**Caenorhabditis elegans Neuropeptide-like peptide 36 (nlp-36)**

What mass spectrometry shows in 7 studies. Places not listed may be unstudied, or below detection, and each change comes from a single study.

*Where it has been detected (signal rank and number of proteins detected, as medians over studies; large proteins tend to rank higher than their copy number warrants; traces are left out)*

• larva  no. 1200 of 3300 (1 study)
• whole organism  no. 1500 of 4900 (2 studies, 710 to 2300)
• intestine  no. 920 of 1800 (1 study)
• dauer larva  no. 1900 of 3100 (1 study)
• whole animal  no. 2900 of 6000 (1 study)
• young adult  no. 3500 of 5400 (1 study)

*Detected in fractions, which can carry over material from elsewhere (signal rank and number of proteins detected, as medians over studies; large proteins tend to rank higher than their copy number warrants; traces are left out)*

• L4 larva, mitochondria  no. 920 of 5900 (1 study)

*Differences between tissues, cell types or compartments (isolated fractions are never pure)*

• gonad vs intestine, in Caenorhabditis elegans: quantified only in intestine (n=3)